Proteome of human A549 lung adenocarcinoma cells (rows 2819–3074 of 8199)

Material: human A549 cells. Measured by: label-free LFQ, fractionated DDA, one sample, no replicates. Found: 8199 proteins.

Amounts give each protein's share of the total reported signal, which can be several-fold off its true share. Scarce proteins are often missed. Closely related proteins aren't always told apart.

rank	symbol	accession	share (ppm)
2819	PPP1R12C	Q9BZL4	34
2820	UBE2S	Q16763	34
2821	MRPL40	Q9NQ50	34
2822	LYPLAL1	Q5VWZ2	34
2823	ARHGAP12	Q8IWW6	34
2824	DNAJB4	Q9UDY4	34
2825	HDAC4	P56524	34
2826	PAXX	Q9BUH6	34
2827	PRR14	Q9BWN1	34
2828	LSM3	P62310	34
2829	MAPK3	P27361	34
2830	B4DUT2	B4DUT2	34
2831	GTF3C2	Q8WUA4	34
2832	B4DN80	B4DN80	34
2833	DHRS4/DHRS4L2	Q9BTZ2	34
2834	CMC1	Q7Z7K0	34
2835	ATE1	F5GXE4	34
2836	SRCAP	Q6ZRS2	34
2837	RAB27B	O00194	34
2838	TOM1L1	O75674	34
2839	ARID2	Q68CP9	34
2840	HYPK	Q9NX55	34
2841	NMD3	Q96D46	34
2842	PPIE	Q9UNP9	34
2843	EPN1	Q9Y6I3	34
2844	NOL11	Q9H8H0	34
2845	NTMT1	Q9BV86	33
2846	COG7	P83436	33
2847	APP	P05067	33
2848	MRPS14	O60783	33
2849	AACS	Q86V21	33
2850	GADD45GIP1	Q8TAE8	33
2851	CMAS	Q8NFW8	33
2852	UTP3	Q9NQZ2	33
2853	CHD8	Q9HCK8	33
2854	IPO8	O15397	33
2855	GATAD2A	Q86YP4	33
2856	IVNS1ABP	Q9Y6Y0	33
2857	USP34	Q70CQ2	33
2858	IGFBP4	P22692	33
2859	LAMTOR5	O43504	33
2860	LRRC20	Q8TCA0	33
2861	PPP1R10	Q96QC0	33
2862	GSTM3	P21266	33
2863	PDIA5	Q14554	33
2864	DECR2	Q9NUI1	33
2865	C3UMV2	C3UMV2	33
2866	YAP1	P46937	33
2867	LSM12	Q3MHD2	33
2868	MFAP1	P55081	33
2869	IREB2	P48200	33
2870	SEH1L	Q96EE3	33
2871	LLGL2	Q6P1M3	33
2872	MRPL49	Q13405	33
2873	BRD3	Q15059	33
2874	CBFB	A8K719	33
2875	NRCAM	Q92823	33
2876	NDUFA3	O95167	33
2877	ASPSCR1	Q9BZE9	33
2878	UBQLN2	Q9UHD9	33
2879	MAPK14	Q16539	33
2880	NGDN	Q8NEJ9	33
2881	GOLM1	Q8NBJ4	33
2882	FHL1	Q13642	33
2883	SPATS2	Q86XZ4	33
2884	NDUFA6	P56556	33
2885	DAPK1	P53355	33
2886	NRBP1	Q9UHY1	33
2887	PPOX	P50336	33
2888	DHX16	O60231	33
2889	L3HYPDH	Q96EM0	33
2890	RFC1	P35251	33
2891	RNASEH2A	O75792	33
2892	UTP25	Q68CQ4	33
2893	MRPL27	Q9P0M9	32
2894	PSMB8	P28062	32
2895	EP400	Q96L91	32
2896	CNOT9	Q92600	32
2897	TAOK3	Q9H2K8	32
2898	PRIM1	P49642	32
2899	ZMYND8	Q9ULU4	32
2900	INA	Q16352	32
2901	GNPAT	O15228	32
2902	XPNPEP3	Q9NQH7	32
2903	RRM2	P31350	32
2904	IGF2BP2	Q9Y6M1	32
2905	CHMP4A	Q9BY43	32
2906	MTA1	Q13330	32
2907	MRPS16	Q9Y3D3	32
2908	ACTBL2	Q562R1	32
2909	MAP3K20	Q9NYL2	32
2910	PBXIP1	Q96AQ6	32
2911	ZC3H11A	O75152	32
2912	ZC3HC1	Q86WB0	32
2913	SCAF4	O95104	32
2914	CASP3	P42574	32
2915	RETSAT	Q6NUM9	32
2916	CDK4	P11802	32
2917	NUB1	Q9Y5A7	32
2918	RAB11FIP5	Q9BXF6	32
2919	MCRIP1	C9JLW8	32
2920	SPEN	Q96T58	32
2921	SAP30BP	Q9UHR5	32
2922	QSOX2	Q6ZRP7	32
2923	NEDD4L	Q96PU5	32
2924	SCAF8	Q9UPN6	32
2925	NOL10	Q9BSC4	32
2926	B3KM58	B3KM58	32
2927	OS9	Q13438	32
2928	LMAN2L	Q9H0V9	32
2929	PODXL	O00592	32
2930	CDK6	Q00534	32
2931	BTAF1	O14981	32
2932	PRPSAP1	Q14558	32
2933	HTRA2	O43464	32
2934	BRD2	P25440	32
2935	MSH3	P20585	32
2936	LLGL1	Q15334	32
2937	MIX23	Q4VC31	32
2938	RMDN3	Q96TC7	32
2939	OGFOD1	Q8N543	32
2940	SRGAP1	Q7Z6B7	32
2941	SDHC	Q99643	32
2942	PPP1R14B	Q96C90	31
2943	PFKFB3	Q16875	31
2944	GINS4	Q9BRT9	31
2945	FNDC3B	Q53EP0	31
2946	MRPS30	Q9NP92	31
2947	LNPK	Q9C0E8	31
2948	BRAT1	Q6PJG6	31
2949	VPS33A	Q96AX1	31
2950	IKBKG	Q9Y6K9	31
2951	DCAF1	Q9Y4B6	31
2952	TMEM245	Q9H330	31
2953	ERLIN1	O75477	31
2954	TRMT6	Q9UJA5	31
2955	FASTKD2	Q9NYY8	31
2956	GTF3C3	Q9Y5Q9	31
2957	OSBPL9	Q96SU4	31
2958	CDK5	Q00535	31
2959	DDX31	Q9H8H2	31
2960	TRAPPC3	O43617	31
2961	MRPL3	P09001	31
2962	NME4	O00746	31
2963	TRIM33	Q9UPN9	31
2964	WASL	O00401	31
2965	TUBB4A	P04350	31
2966	FOCAD	Q5VW36	31
2967	RTCA	O00442	31
2968	KMT2A	Q03164	31
2969	SYNJ2	O15056	31
2970	POLR2G	P62487	31
2971	AKAP8L	Q9ULX6	31
2972	TMEM126A	Q9H061	31
2973	SH3BP4	Q9P0V3	31
2974	TFB2M	Q9H5Q4	31
2975	PLCD3	Q8N3E9	31
2976	LZIC	Q8WZA0	31
2977	PCCA	P05165	31
2978	NUBP1	P53384	31
2979	ARL6IP4	Q66PJ3	31
2980	C8orf82	Q6P1X6	31
2981	PRPF38A	Q8NAV1	31
2982	SPECC1L	Q69YQ0	31
2983	AGPAT5	Q9NUQ2	31
2984	SMC5	Q8IY18	31
2985	NOP10	Q9NPE3	31
2986	DDX52	Q9Y2R4	31
2987	APOO	Q9BUR5	31
2988	CDC23	Q9UJX2	31
2989	MAN2A1	Q16706	30
2990	CYBA	P13498	30
2991	CKMT1A	P12532	30
2992	RIOX1	Q9H6W3	30
2993	PPM1F	P49593	30
2994	ATG3	Q9NT62	30
2995	WDR48	Q8TAF3	30
2996	SMARCA2	P51531	30
2997	COG4	Q9H9E3	30
2998	CHTOP	Q9Y3Y2	30
2999	UBE2C	O00762	30
3000	DKFZp667P103	Q69YM5	30
3001	NF1	P21359	30
3002	CHMP1A	Q9HD42	30
3003	NOP9	Q86U38	30
3004	MRPS18A	Q9NVS2	30
3005	SCARB1	Q8WTV0	30
3006	EXOC3	O60645	30
3007	DUSP4	Q13115	30
3008	VPS45	Q9NRW7	30
3009	NUBP2	Q9Y5Y2	30
3010	IRS1	P35568	30
3011	ELP2	Q6IA86	30
3012	MRPS17	Q9Y2R5	30
3013	K7EQZ3	K7EQZ3	30
3014	MPZL1	O95297	30
3015	MMAB	Q96EY8	30
3016	DPF2	Q92785	30
3017	MRPL9	Q9BYD2	30
3018	MRPS26	Q9BYN8	30
3019	DPP7	Q9UHL4	30
3020	TOR4A	Q9NXH8	30
3021	DDX10	Q13206	30
3022	VPS25	Q9BRG1	30
3023	GPD1L	Q8N335	30
3024	SMC6	A0A2S1ZR79	30
3025	ANLN	Q9NQW6	30
3026	GNL3L	Q9NVN8	30
3027	NOP53	Q9NZM5	30
3028	NVL	O15381	30
3029	DCD	P81605	30
3030	GOLGA1	Q92805	30
3031	NDUFB11	Q9NX14	30
3032	NOVA2	Q9UNW9	30
3033	MGME1	Q9BQP7	30
3034	KIDINS220	Q9ULH0	30
3035	TIMM23/TIMM23B	O14925	30
3036	DHODH	Q02127	30
3037	TSPAN15	O95858	30
3038	TIMM8A	O60220	30
3039	FYCO1	Q9BQS8	30
3040	MAP2K4	P45985	30
3041	MEPCE	Q7L2J0	30
3042	KGD4	P82909	30
3043	ABRAXAS2	Q15018	30
3044	DDI2	Q5TDH0	30
3045	ACTR10	Q9NZ32	29
3046	CUL5	Q93034	29
3047	MAK16	Q9BXY0	29
3048	SMAD1	Q15797	29
3049	COPS7A	Q9UBW8	29
3050	PPAN	Q9NQ55	29
3051	UQCRH/UQCRHL	P07919	29
3052	ECHDC1	Q9NTX5	29
3053	STK3	Q13188	29
3054	RIOX2	Q8IUF8	29
3055	TCF25	Q9BQ70	29
3056	INPPL1	O15357	29
3057	TMEM165	Q9HC07	29
3058	PUDP	Q08623	29
3059	HSPA12A	O43301	29
3060	MRPL23	Q16540	29
3061	ITPRID2	P28290	29
3062	ERAL1	O75616	29
3063	KANK2	Q63ZY3	29
3064	RNASEH2B	Q5TBB1	29
3065	BCL2L13	Q9BXK5	29
3066	FTL	P02792	29
3067	FDFT1	P37268	29
3068	HACL1	Q9UJ83	29
3069	LTN1	O94822	29
3070	TP53RK	Q96S44	29
3071	TIMM10	P62072	29
3072	RIPK1	Q13546	29
3073	ADPRS	Q9NX46	29
3074	FAM114A2	Q9NRY5	29